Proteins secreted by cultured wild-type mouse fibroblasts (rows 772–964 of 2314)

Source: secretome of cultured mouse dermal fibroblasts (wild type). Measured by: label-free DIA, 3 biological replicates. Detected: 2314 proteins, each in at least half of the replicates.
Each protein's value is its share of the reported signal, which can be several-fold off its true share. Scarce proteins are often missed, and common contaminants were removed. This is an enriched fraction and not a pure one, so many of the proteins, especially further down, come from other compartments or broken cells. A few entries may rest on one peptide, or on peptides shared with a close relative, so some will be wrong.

{"rank": 772, "gene_name": "Rps12", "description": "Small ribosomal subunit protein eS12", "abundance (%)": 0.015, "known_location": "nucleus and nucleolus"}
{"rank": 773, "gene_name": "Procr", "description": "Endothelial protein C receptor", "abundance (%)": 0.015, "known_location": "membrane"}
{"rank": 774, "gene_name": "Psmd2", "description": "26S proteasome non-ATPase regulatory subunit 2", "abundance (%)": 0.015, "known_location": ""}
{"rank": 775, "gene_name": "Acot9/Acot10", "description": "Acyl-coenzyme A thioesterase 9, mitochondrial", "abundance (%)": 0.015, "known_location": "mitochondrion"}
{"rank": 776, "gene_name": "Blvrb", "description": "Flavin reductase (NADPH)", "abundance (%)": 0.015, "known_location": "cytoplasm"}
{"rank": 777, "gene_name": "Uchl1", "description": "Ubiquitin carboxyl-terminal hydrolase isozyme L1", "abundance (%)": 0.015, "known_location": "cytoplasm and endoplasmic reticulum"}
{"rank": 778, "gene_name": "Fabp3", "description": "Fatty acid-binding protein, heart", "abundance (%)": 0.015, "known_location": "cytoplasm"}
{"rank": 779, "gene_name": "Hsph1", "description": "Heat shock protein 105 kDa", "abundance (%)": 0.015, "known_location": "cytoplasm and nucleus"}
{"rank": 780, "gene_name": "Crkl", "description": "Crk-like protein", "abundance (%)": 0.015, "known_location": ""}
{"rank": 781, "gene_name": "Hspa1a/Hspa1b", "description": "Heat shock 70 kDa protein 1A", "abundance (%)": 0.015, "known_location": "cytoplasm and nucleus"}
{"rank": 782, "gene_name": "Mcam", "description": "Cell surface glycoprotein MUC18", "abundance (%)": 0.015, "known_location": "membrane"}
{"rank": 783, "gene_name": "Nexn", "description": "Nexilin", "abundance (%)": 0.015, "known_location": "cytoplasm and cytoskeleton"}
{"rank": 784, "gene_name": "Prcp", "description": "Lysosomal Pro-X carboxypeptidase", "abundance (%)": 0.015, "known_location": "lysosome"}
{"rank": 785, "gene_name": "Psmd1", "description": "26S proteasome non-ATPase regulatory subunit 1", "abundance (%)": 0.015, "known_location": ""}
{"rank": 786, "gene_name": "Aprt", "description": "Adenine phosphoribosyltransferase", "abundance (%)": 0.015, "known_location": "cytoplasm"}
{"rank": 787, "gene_name": "Itpa", "description": "Inosine triphosphate pyrophosphatase", "abundance (%)": 0.015, "known_location": "cytoplasm"}
{"rank": 788, "gene_name": "Masp1", "description": "Mannan-binding lectin serine protease 1", "abundance (%)": 0.015, "known_location": "secreted"}
{"rank": 789, "gene_name": "Eprs1", "description": "Bifunctional glutamate/proline--tRNA ligase", "abundance (%)": 0.015, "known_location": "cytoplasm and cytosol"}
{"rank": 790, "gene_name": "Vars1", "description": "Valine--tRNA ligase", "abundance (%)": 0.015, "known_location": ""}
{"rank": 791, "gene_name": "Elavl1", "description": "ELAV-like protein 1", "abundance (%)": 0.015, "known_location": "cytoplasm and nucleus"}
{"rank": 792, "gene_name": "Cbr1", "description": "Carbonyl reductase [NADPH] 1", "abundance (%)": 0.015, "known_location": "cytoplasm"}
{"rank": 793, "gene_name": "Bola3", "description": "BolA-like protein 3", "abundance (%)": 0.015, "known_location": "mitochondrion"}
{"rank": 794, "gene_name": "Grhpr", "description": "Glyoxylate reductase/hydroxypyruvate reductase", "abundance (%)": 0.015, "known_location": ""}
{"rank": 795, "gene_name": "Prss23", "description": "Serine protease 23", "abundance (%)": 0.015, "known_location": "secreted"}
{"rank": 796, "gene_name": "Palm", "description": "Paralemmin-1", "abundance (%)": 0.015, "known_location": "cell membrane and cell projection"}
{"rank": 797, "gene_name": "Chmp4b/Chmp4c", "description": "Charged multivesicular body protein 4b", "abundance (%)": 0.015, "known_location": "cytoplasm and cytosol"}
{"rank": 798, "gene_name": "Aacs", "description": "Acetoacetyl-CoA synthetase", "abundance (%)": 0.015, "known_location": "cytoplasm and cytosol"}
{"rank": 799, "gene_name": "Mmp19", "description": "Matrix metalloproteinase-19", "abundance (%)": 0.015, "known_location": "cell membrane and secreted"}
{"rank": 800, "gene_name": "Ext1", "description": "Exostosin-1", "abundance (%)": 0.015, "known_location": "Golgi and endoplasmic reticulum"}
{"rank": 801, "gene_name": "Q91V76", "description": "Ester hydrolase C11orf54 homolog", "abundance (%)": 0.015, "known_location": "nucleus and cytoplasm"}
{"rank": 802, "gene_name": "Ly6a", "description": "Lymphocyte antigen 6A-2/6E-1", "abundance (%)": 0.015, "known_location": "cell membrane"}
{"rank": 803, "gene_name": "Psmd6", "description": "26S proteasome non-ATPase regulatory subunit 6", "abundance (%)": 0.015, "known_location": ""}
{"rank": 804, "gene_name": "Cab39l/Cab39", "description": "Calcium-binding protein 39-like", "abundance (%)": 0.015, "known_location": ""}
{"rank": 805, "gene_name": "Blmh", "description": "Bleomycin hydrolase", "abundance (%)": 0.014, "known_location": "cytoplasm and cytoplasmic granule"}
{"rank": 806, "gene_name": "Psmc1", "description": "26S proteasome regulatory subunit 4", "abundance (%)": 0.014, "known_location": "cytoplasm and nucleus"}
{"rank": 807, "gene_name": "Erh", "description": "Enhancer of rudimentary homolog", "abundance (%)": 0.014, "known_location": "nucleus"}
{"rank": 808, "gene_name": "Ilf3/Strbp", "description": "Interleukin enhancer-binding factor 3", "abundance (%)": 0.014, "known_location": "nucleus and nucleolus"}
{"rank": 809, "gene_name": "Pfdn6", "description": "Prefoldin subunit 6", "abundance (%)": 0.014, "known_location": ""}
{"rank": 810, "gene_name": "C3", "description": "Complement C3", "abundance (%)": 0.014, "known_location": "secreted and cell surface"}
{"rank": 811, "gene_name": "Rps26", "description": "Small ribosomal subunit protein eS26", "abundance (%)": 0.014, "known_location": "cytoplasm and cytosol"}
{"rank": 812, "gene_name": "Atp6ap2", "description": "Renin receptor", "abundance (%)": 0.014, "known_location": "endoplasmic reticulum and lysosome"}
{"rank": 813, "gene_name": "Spon2", "description": "Spondin-2", "abundance (%)": 0.014, "known_location": "secreted and extracellular space"}
{"rank": 814, "gene_name": "Fus", "description": "RNA-binding protein FUS", "abundance (%)": 0.014, "known_location": "nucleus"}
{"rank": 815, "gene_name": "Sephs1", "description": "Selenide, water dikinase 1", "abundance (%)": 0.014, "known_location": "cell membrane and nucleus"}
{"rank": 816, "gene_name": "Nudt2", "description": "Bis(5'-nucleosyl)-tetraphosphatase [asymmetrical]", "abundance (%)": 0.014, "known_location": ""}
{"rank": 817, "gene_name": "Sae1", "description": "SUMO-activating enzyme subunit 1", "abundance (%)": 0.014, "known_location": "nucleus"}
{"rank": 818, "gene_name": "Psmc2", "description": "26S proteasome regulatory subunit 7", "abundance (%)": 0.014, "known_location": "cytoplasm"}
{"rank": 819, "gene_name": "Nrp1", "description": "Neuropilin-1", "abundance (%)": 0.014, "known_location": "mitochondrion and cell membrane"}
{"rank": 820, "gene_name": "Naga", "description": "Alpha-N-acetylgalactosaminidase", "abundance (%)": 0.014, "known_location": "lysosome"}
{"rank": 821, "gene_name": "Mfap5", "description": "Microfibrillar-associated protein 5", "abundance (%)": 0.014, "known_location": "secreted and extracellular space"}
{"rank": 822, "gene_name": "Fkbp3", "description": "Peptidyl-prolyl cis-trans isomerase FKBP3", "abundance (%)": 0.014, "known_location": "nucleus"}
{"rank": 823, "gene_name": "Copg1", "description": "Coatomer subunit gamma-1", "abundance (%)": 0.014, "known_location": "cytoplasm and cytosol"}
{"rank": 824, "gene_name": "Rpl9", "description": "Large ribosomal subunit protein uL6", "abundance (%)": 0.014, "known_location": "cytoplasm"}
{"rank": 825, "gene_name": "Rps27l/Rps27", "description": "Small ribosomal subunit protein eS27-like", "abundance (%)": 0.014, "known_location": ""}
{"rank": 826, "gene_name": "Pa2g4", "description": "Proliferation-associated protein 2G4", "abundance (%)": 0.014, "known_location": "cytoplasm and nucleus"}
{"rank": 827, "gene_name": "Strap", "description": "Serine-threonine kinase receptor-associated protein", "abundance (%)": 0.014, "known_location": "cytoplasm and nucleus"}
{"rank": 828, "gene_name": "Hs1bp3", "description": "HCLS1-binding protein 3", "abundance (%)": 0.014, "known_location": ""}
{"rank": 829, "gene_name": "Crip2", "description": "Cysteine-rich protein 2", "abundance (%)": 0.014, "known_location": ""}
{"rank": 830, "gene_name": "Q8C3W1", "description": "Uncharacterized protein C1orf198 homolog", "abundance (%)": 0.014, "known_location": "cytoplasm"}
{"rank": 831, "gene_name": "Nasp", "description": "Nuclear autoantigenic sperm protein", "abundance (%)": 0.014, "known_location": "cytoplasm and nucleus"}
{"rank": 832, "gene_name": "Pgm2", "description": "Phosphopentomutase", "abundance (%)": 0.014, "known_location": "cytoplasm and cytosol"}
{"rank": 833, "gene_name": "Trim28", "description": "Transcription intermediary factor 1-beta", "abundance (%)": 0.014, "known_location": "nucleus"}
{"rank": 834, "gene_name": "Man2b2", "description": "Epididymis-specific alpha-mannosidase", "abundance (%)": 0.014, "known_location": "secreted"}
{"rank": 835, "gene_name": "Sdf4", "description": "45 kDa calcium-binding protein", "abundance (%)": 0.014, "known_location": "Golgi"}
{"rank": 836, "gene_name": "Asl", "description": "Argininosuccinate lyase", "abundance (%)": 0.014, "known_location": ""}
{"rank": 837, "gene_name": "Acbd3", "description": "Golgi resident protein GCP60", "abundance (%)": 0.014, "known_location": "Golgi and mitochondrion"}
{"rank": 838, "gene_name": "Gart", "description": "Trifunctional purine biosynthetic protein adenosine-3", "abundance (%)": 0.014, "known_location": ""}
{"rank": 839, "gene_name": "Emilin2", "description": "EMILIN-2", "abundance (%)": 0.014, "known_location": "secreted and extracellular space"}
{"rank": 840, "gene_name": "Dctn3", "description": "Dynactin subunit 3", "abundance (%)": 0.014, "known_location": "cytoplasm and cytoskeleton"}
{"rank": 841, "gene_name": "Ide", "description": "Insulin-degrading enzyme", "abundance (%)": 0.014, "known_location": "cytoplasm and cytosol"}
{"rank": 842, "gene_name": "Slc7a5", "description": "Large neutral amino acids transporter small subunit 1", "abundance (%)": 0.014, "known_location": "apical cell membrane and cell membrane"}
{"rank": 843, "gene_name": "Idi1", "description": "Isopentenyl-diphosphate Delta-isomerase 1", "abundance (%)": 0.014, "known_location": "peroxisome"}
{"rank": 844, "gene_name": "Jpt2", "description": "Jupiter microtubule associated homolog 2", "abundance (%)": 0.014, "known_location": "cytoplasm and nucleus"}
{"rank": 845, "gene_name": "Gnpda2", "description": "Glucosamine-6-phosphate deaminase 2", "abundance (%)": 0.014, "known_location": "cytoplasm"}
{"rank": 846, "gene_name": "FRRS1", "description": "Ferric-chelate reductase 1", "abundance (%)": 0.013, "known_location": "membrane"}
{"rank": 847, "gene_name": "H2ac12/H2ac7/H2ac15/…", "description": "Histone H2A type 1-H", "abundance (%)": 0.013, "known_location": "nucleus and chromosome"}
{"rank": 848, "gene_name": "Acy1", "description": "Aminoacylase-1", "abundance (%)": 0.013, "known_location": "cytoplasm"}
{"rank": 849, "gene_name": "Rpl11", "description": "Large ribosomal subunit protein uL5", "abundance (%)": 0.013, "known_location": "nucleus and nucleolus"}
{"rank": 850, "gene_name": "Gng12", "description": "Guanine nucleotide-binding protein G(I)/G(S)/G(O) subunit gamma-12", "abundance (%)": 0.013, "known_location": "cell membrane"}
{"rank": 851, "gene_name": "Jpt1", "description": "Jupiter microtubule associated homolog 1", "abundance (%)": 0.013, "known_location": "nucleus and cytoplasm"}
{"rank": 852, "gene_name": "Qdpr", "description": "Dihydropteridine reductase", "abundance (%)": 0.013, "known_location": ""}
{"rank": 853, "gene_name": "Tnpo1", "description": "Transportin-1", "abundance (%)": 0.013, "known_location": "cytoplasm and nucleus"}
{"rank": 854, "gene_name": "Lsm8", "description": "U6 snRNA-associated Sm-like protein LSm8", "abundance (%)": 0.013, "known_location": "nucleus"}
{"rank": 855, "gene_name": "Sdcbp", "description": "Syntenin-1", "abundance (%)": 0.013, "known_location": "cell junction and focal adhesion"}
{"rank": 856, "gene_name": "Mpi", "description": "Mannose-6-phosphate isomerase", "abundance (%)": 0.013, "known_location": "cytoplasm"}
{"rank": 857, "gene_name": "Isyna1", "description": "Inositol-3-phosphate synthase 1", "abundance (%)": 0.013, "known_location": "cytoplasm"}
{"rank": 858, "gene_name": "Syncrip", "description": "Heterogeneous nuclear ribonucleoprotein Q", "abundance (%)": 0.013, "known_location": "nucleus and nucleoplasm"}
{"rank": 859, "gene_name": "Puf60", "description": "Poly(U)-binding-splicing factor PUF60", "abundance (%)": 0.013, "known_location": "nucleus"}
{"rank": 860, "gene_name": "Mylk", "description": "Myosin light chain kinase, smooth muscle", "abundance (%)": 0.013, "known_location": "cytoplasm and cell projection"}
{"rank": 861, "gene_name": "Tbcb", "description": "Tubulin-folding cofactor B", "abundance (%)": 0.013, "known_location": "cytoplasm and cytoskeleton"}
{"rank": 862, "gene_name": "Snd1", "description": "Staphylococcal nuclease domain-containing protein 1", "abundance (%)": 0.013, "known_location": "cytoplasm and nucleus"}
{"rank": 863, "gene_name": "Npc1", "description": "NPC intracellular cholesterol transporter 1", "abundance (%)": 0.013, "known_location": "late endosome membrane and lysosome"}
{"rank": 864, "gene_name": "Cad", "description": "Multifunctional protein CAD", "abundance (%)": 0.013, "known_location": "cytoplasm and nucleus"}
{"rank": 865, "gene_name": "Vasn", "description": "Vasorin", "abundance (%)": 0.013, "known_location": "membrane"}
{"rank": 866, "gene_name": "Cpped1", "description": "Serine/threonine-protein phosphatase CPPED1", "abundance (%)": 0.013, "known_location": "cytoplasm"}
{"rank": 867, "gene_name": "Pltp", "description": "Phospholipid transfer protein", "abundance (%)": 0.013, "known_location": "secreted and nucleus"}
{"rank": 868, "gene_name": "Ube2m", "description": "NEDD8-conjugating enzyme Ubc12", "abundance (%)": 0.013, "known_location": ""}
{"rank": 869, "gene_name": "Rps13", "description": "Small ribosomal subunit protein uS15", "abundance (%)": 0.013, "known_location": "cytoplasm and nucleus"}
{"rank": 870, "gene_name": "Sec24d", "description": "Sec24-related gene family, member D (S. cerevisiae)", "abundance (%)": 0.013, "known_location": ""}
{"rank": 871, "gene_name": "Idh2", "description": "Isocitrate dehydrogenase [NADP], mitochondrial", "abundance (%)": 0.013, "known_location": "mitochondrion"}
{"rank": 872, "gene_name": "Ifnar2", "description": "Interferon alpha/beta receptor 2", "abundance (%)": 0.013, "known_location": "cell membrane and secreted"}
{"rank": 873, "gene_name": "Xpo1", "description": "Exportin-1", "abundance (%)": 0.013, "known_location": "cytoplasm and nucleus"}
{"rank": 874, "gene_name": "Gpc4", "description": "Glypican-4", "abundance (%)": 0.013, "known_location": "cell membrane and secreted"}
{"rank": 875, "gene_name": "Tmod3", "description": "Tropomodulin-3", "abundance (%)": 0.013, "known_location": "cytoplasm and cytoskeleton"}
{"rank": 876, "gene_name": "Arsa", "description": "Arylsulfatase A", "abundance (%)": 0.013, "known_location": "endoplasmic reticulum and lysosome"}
{"rank": 877, "gene_name": "Cse1l", "description": "Exportin-2", "abundance (%)": 0.013, "known_location": "cytoplasm and nucleus"}
{"rank": 878, "gene_name": "Hspa9", "description": "Stress-70 protein, mitochondrial", "abundance (%)": 0.013, "known_location": "mitochondrion and nucleus"}
{"rank": 879, "gene_name": "Cops8", "description": "COP9 signalosome complex subunit 8", "abundance (%)": 0.013, "known_location": "cytoplasm and nucleus"}
{"rank": 880, "gene_name": "Pgm3", "description": "Phosphoacetylglucosamine mutase", "abundance (%)": 0.013, "known_location": ""}
{"rank": 881, "gene_name": "Nqo2", "description": "Ribosyldihydronicotinamide dehydrogenase [quinone]", "abundance (%)": 0.013, "known_location": "cytoplasm"}
{"rank": 882, "gene_name": "Lsm3", "description": "U6 snRNA-associated Sm-like protein LSm3", "abundance (%)": 0.013, "known_location": "nucleus"}
{"rank": 883, "gene_name": "Cars1", "description": "Cysteine--tRNA ligase, cytoplasmic", "abundance (%)": 0.013, "known_location": "cytoplasm"}
{"rank": 884, "gene_name": "Nif3l1", "description": "NIF3-like protein 1", "abundance (%)": 0.013, "known_location": "cytoplasm and nucleus"}
{"rank": 885, "gene_name": "Ybx2/Ybx1/Ybx3", "description": "Y-box-binding protein 2", "abundance (%)": 0.013, "known_location": "cytoplasm and nucleus"}
{"rank": 886, "gene_name": "Ppp3cb/Ppp3ca/Ppp3cc", "description": "Serine/threonine-protein phosphatase 2B catalytic subunit beta isoform", "abundance (%)": 0.013, "known_location": "cytoplasm"}
{"rank": 887, "gene_name": "Glrx5", "description": "Glutaredoxin-related protein 5, mitochondrial", "abundance (%)": 0.013, "known_location": "mitochondrion"}
{"rank": 888, "gene_name": "Hbs1l", "description": "HBS1-like protein", "abundance (%)": 0.013, "known_location": "cytoplasm"}
{"rank": 889, "gene_name": "Bola2", "description": "BolA-like protein 2", "abundance (%)": 0.013, "known_location": "cytoplasm and nucleus"}
{"rank": 890, "gene_name": "Nid2", "description": "Nidogen-2", "abundance (%)": 0.013, "known_location": "secreted and extracellular space"}
{"rank": 891, "gene_name": "Rpl30", "description": "Large ribosomal subunit protein eL30", "abundance (%)": 0.013, "known_location": "cytoplasm"}
{"rank": 892, "gene_name": "Rnaset2a/Rnaset2b", "description": "Ribonuclease T2-A", "abundance (%)": 0.013, "known_location": "secreted and lysosome"}
{"rank": 893, "gene_name": "Gla", "description": "Alpha-galactosidase A", "abundance (%)": 0.013, "known_location": "lysosome"}
{"rank": 894, "gene_name": "Anxa2", "description": "Annexin A2", "abundance (%)": 0.013, "known_location": "secreted and extracellular space"}
{"rank": 895, "gene_name": "Dctn1", "description": "Dynactin subunit 1", "abundance (%)": 0.013, "known_location": "cytoplasm and cytoskeleton"}
{"rank": 896, "gene_name": "Chordc1", "description": "Cysteine and histidine-rich domain-containing protein 1", "abundance (%)": 0.013, "known_location": ""}
{"rank": 897, "gene_name": "Dnm3/Dnm2", "description": "Dynamin-3", "abundance (%)": 0.013, "known_location": "cytoplasm and cytoskeleton"}
{"rank": 898, "gene_name": "Psmc4", "description": "26S proteasome regulatory subunit 6B", "abundance (%)": 0.013, "known_location": "cytoplasm and nucleus"}
{"rank": 899, "gene_name": "Ppp1r18", "description": "Phostensin", "abundance (%)": 0.012, "known_location": "cytoplasm and cytoskeleton"}
{"rank": 900, "gene_name": "Abhd14b", "description": "Putative protein-lysine deacylase ABHD14B", "abundance (%)": 0.012, "known_location": "cytoplasm and nucleus"}
{"rank": 901, "gene_name": "Rbm8a", "description": "RNA-binding protein 8A", "abundance (%)": 0.012, "known_location": "nucleus and cytoplasm"}
{"rank": 902, "gene_name": "Casp6", "description": "Caspase-6", "abundance (%)": 0.012, "known_location": "cytoplasm and nucleus"}
{"rank": 903, "gene_name": "Fkbp4", "description": "Peptidyl-prolyl cis-trans isomerase FKBP4", "abundance (%)": 0.012, "known_location": "cytoplasm and cytosol"}
{"rank": 904, "gene_name": "Psmd9", "description": "26S proteasome non-ATPase regulatory subunit 9", "abundance (%)": 0.012, "known_location": ""}
{"rank": 905, "gene_name": "Ppp1r14b", "description": "Protein phosphatase 1 regulatory subunit 14B", "abundance (%)": 0.012, "known_location": "cytoplasm"}
{"rank": 906, "gene_name": "Pfdn4", "description": "Prefoldin subunit 4", "abundance (%)": 0.012, "known_location": ""}
{"rank": 907, "gene_name": "Cbr3", "description": "Carbonyl reductase [NADPH] 3", "abundance (%)": 0.012, "known_location": "cytoplasm"}
{"rank": 908, "gene_name": "Rps4x", "description": "Small ribosomal subunit protein eS4", "abundance (%)": 0.012, "known_location": "cytoplasm and nucleus"}
{"rank": 909, "gene_name": "Rps14", "description": "Small ribosomal subunit protein uS11", "abundance (%)": 0.012, "known_location": "cytoplasm and nucleus"}
{"rank": 910, "gene_name": "Lgmn", "description": "Legumain", "abundance (%)": 0.012, "known_location": "lysosome"}
{"rank": 911, "gene_name": "Pck2", "description": "Phosphoenolpyruvate carboxykinase [GTP], mitochondrial", "abundance (%)": 0.012, "known_location": "mitochondrion"}
{"rank": 912, "gene_name": "Pbdc1", "description": "Protein PBDC1", "abundance (%)": 0.012, "known_location": ""}
{"rank": 913, "gene_name": "Rps7", "description": "Small ribosomal subunit protein eS7", "abundance (%)": 0.012, "known_location": "cytoplasm and cytoskeleton"}
{"rank": 914, "gene_name": "Ugdh", "description": "UDP-glucose 6-dehydrogenase", "abundance (%)": 0.012, "known_location": ""}
{"rank": 915, "gene_name": "Ube2b", "description": "Ubiquitin-conjugating enzyme E2 B", "abundance (%)": 0.012, "known_location": "cell membrane and nucleus"}
{"rank": 916, "gene_name": "Erp44", "description": "Endoplasmic reticulum resident protein 44", "abundance (%)": 0.012, "known_location": "endoplasmic reticulum"}
{"rank": 917, "gene_name": "Ufc1", "description": "Ubiquitin-fold modifier-conjugating enzyme 1", "abundance (%)": 0.012, "known_location": ""}
{"rank": 918, "gene_name": "Cd81", "description": "CD81 antigen", "abundance (%)": 0.012, "known_location": "cell membrane and basolateral cell membrane"}
{"rank": 919, "gene_name": "Sugt1", "description": "Protein SGT1 homolog", "abundance (%)": 0.012, "known_location": "cytoplasm and nucleus"}
{"rank": 920, "gene_name": "Cdk4", "description": "Cyclin-dependent kinase 4", "abundance (%)": 0.012, "known_location": "cytoplasm and nucleus"}
{"rank": 921, "gene_name": "Rpl7", "description": "Large ribosomal subunit protein uL30", "abundance (%)": 0.012, "known_location": "cytoplasm"}
{"rank": 922, "gene_name": "Tnks1bp1", "description": "182 kDa tankyrase-1-binding protein", "abundance (%)": 0.012, "known_location": "nucleus and cytoplasm"}
{"rank": 923, "gene_name": "Colec12", "description": "Collectin-12", "abundance (%)": 0.012, "known_location": "membrane"}
{"rank": 924, "gene_name": "Adsl", "description": "Adenylosuccinate lyase", "abundance (%)": 0.012, "known_location": ""}
{"rank": 925, "gene_name": "Rab6a", "description": "Ras-related protein Rab-6A", "abundance (%)": 0.012, "known_location": "Golgi and cytoplasmic vesicle"}
{"rank": 926, "gene_name": "Serping1", "description": "Plasma protease C1 inhibitor", "abundance (%)": 0.012, "known_location": "secreted"}
{"rank": 927, "gene_name": "Ppp2r2a", "description": "Serine/threonine-protein phosphatase 2A 55 kDa regulatory subunit B alpha isoform", "abundance (%)": 0.012, "known_location": ""}
{"rank": 928, "gene_name": "Ctnna1", "description": "Catenin alpha-1", "abundance (%)": 0.012, "known_location": "cytoplasm and cytoskeleton"}
{"rank": 929, "gene_name": "Cd109", "description": "CD109 antigen", "abundance (%)": 0.012, "known_location": "cell membrane"}
{"rank": 930, "gene_name": "Hsd17b4", "description": "Peroxisomal multifunctional enzyme type 2", "abundance (%)": 0.012, "known_location": "peroxisome"}
{"rank": 931, "gene_name": "Ipo9", "description": "Importin-9", "abundance (%)": 0.012, "known_location": "cytoplasm and nucleus"}
{"rank": 932, "gene_name": "Gcsh", "description": "Glycine cleavage system H protein, mitochondrial", "abundance (%)": 0.012, "known_location": "mitochondrion"}
{"rank": 933, "gene_name": "Lrrc59", "description": "Leucine-rich repeat-containing protein 59", "abundance (%)": 0.012, "known_location": "microsome membrane and endoplasmic reticulum"}
{"rank": 934, "gene_name": "Ddx6", "description": "Probable ATP-dependent RNA helicase DDX6", "abundance (%)": 0.012, "known_location": "cytoplasm and p-body"}
{"rank": 935, "gene_name": "Cops5", "description": "COP9 signalosome complex subunit 5", "abundance (%)": 0.012, "known_location": "cytoplasm and cytosol"}
{"rank": 936, "gene_name": "Cant1", "description": "Soluble calcium-activated nucleotidase 1", "abundance (%)": 0.012, "known_location": "endoplasmic reticulum and Golgi"}
{"rank": 937, "gene_name": "Amdhd2", "description": "N-acetylglucosamine-6-phosphate deacetylase", "abundance (%)": 0.012, "known_location": ""}
{"rank": 938, "gene_name": "Pls1", "description": "Plastin-1", "abundance (%)": 0.012, "known_location": "cytoplasm and cell projection"}
{"rank": 939, "gene_name": "Tma7", "description": "Translation machinery-associated protein 7", "abundance (%)": 0.012, "known_location": ""}
{"rank": 940, "gene_name": "Niban1", "description": "Protein Niban 1", "abundance (%)": 0.012, "known_location": "cytoplasm and membrane"}
{"rank": 941, "gene_name": "Eml6", "description": "Echinoderm microtubule-associated protein-like 6", "abundance (%)": 0.012, "known_location": "cytoplasm and cytoskeleton"}
{"rank": 942, "gene_name": "Nptn", "description": "Neuroplastin", "abundance (%)": 0.012, "known_location": "cell membrane and postsynaptic density"}
{"rank": 943, "gene_name": "Gps1", "description": "COP9 signalosome complex subunit 1", "abundance (%)": 0.012, "known_location": "cytoplasm and nucleus"}
{"rank": 944, "gene_name": "Nfu1", "description": "NFU1 iron-sulfur cluster scaffold homolog, mitochondrial", "abundance (%)": 0.011, "known_location": "mitochondrion and cytoplasm"}
{"rank": 945, "gene_name": "Tpp1", "description": "Tripeptidyl-peptidase 1", "abundance (%)": 0.011, "known_location": "lysosome and melanosome"}
{"rank": 946, "gene_name": "Uba2", "description": "SUMO-activating enzyme subunit 2", "abundance (%)": 0.011, "known_location": "cytoplasm and nucleus"}
{"rank": 947, "gene_name": "Rbbp7", "description": "Histone-binding protein RBBP7", "abundance (%)": 0.011, "known_location": "nucleus"}
{"rank": 948, "gene_name": "Naglu", "description": "Alpha-N-acetylglucosaminidase", "abundance (%)": 0.011, "known_location": ""}
{"rank": 949, "gene_name": "Rps20", "description": "Small ribosomal subunit protein uS10", "abundance (%)": 0.011, "known_location": "cytoplasm"}
{"rank": 950, "gene_name": "Myl9", "description": "Myosin regulatory light polypeptide 9", "abundance (%)": 0.011, "known_location": "cytoplasm and cytoskeleton"}
{"rank": 951, "gene_name": "Plxdc2", "description": "Plexin domain-containing protein 2", "abundance (%)": 0.011, "known_location": "membrane"}
{"rank": 952, "gene_name": "Oxsr1", "description": "Serine/threonine-protein kinase OSR1", "abundance (%)": 0.011, "known_location": "cytoplasm"}
{"rank": 953, "gene_name": "Apip", "description": "Methylthioribulose-1-phosphate dehydratase", "abundance (%)": 0.011, "known_location": "cytoplasm"}
{"rank": 954, "gene_name": "Gas6", "description": "Growth arrest-specific protein 6", "abundance (%)": 0.011, "known_location": "secreted"}
{"rank": 955, "gene_name": "Psme3", "description": "Proteasome activator complex subunit 3", "abundance (%)": 0.011, "known_location": "nucleus and cytoplasm"}
{"rank": 956, "gene_name": "Npm1", "description": "Nucleophosmin", "abundance (%)": 0.011, "known_location": "nucleus and nucleolus"}
{"rank": 957, "gene_name": "Fstl3", "description": "Follistatin-related protein 3", "abundance (%)": 0.011, "known_location": "secreted and nucleus"}
{"rank": 958, "gene_name": "P4ha2", "description": "Prolyl 4-hydroxylase subunit alpha-2", "abundance (%)": 0.011, "known_location": "endoplasmic reticulum"}
{"rank": 959, "gene_name": "Wnk1", "description": "Serine/threonine-protein kinase WNK1", "abundance (%)": 0.011, "known_location": "cytoplasm and nucleus"}
{"rank": 960, "gene_name": "Tcea1", "description": "Transcription elongation factor A protein 1", "abundance (%)": 0.011, "known_location": "nucleus"}
{"rank": 961, "gene_name": "Cyrib/Cyria", "description": "CYFIP-related Rac1 interactor B", "abundance (%)": 0.011, "known_location": "membrane and mitochondrion"}
{"rank": 962, "gene_name": "Ppil1", "description": "Peptidyl-prolyl cis-trans isomerase-like 1", "abundance (%)": 0.011, "known_location": "nucleus"}
{"rank": 963, "gene_name": "Gfus", "description": "GDP-L-fucose synthase", "abundance (%)": 0.011, "known_location": ""}
{"rank": 964, "gene_name": "Eif1ax", "description": "Eukaryotic translation initiation factor 1A, X-chromosomal", "abundance (%)": 0.011, "known_location": "cytoplasm"}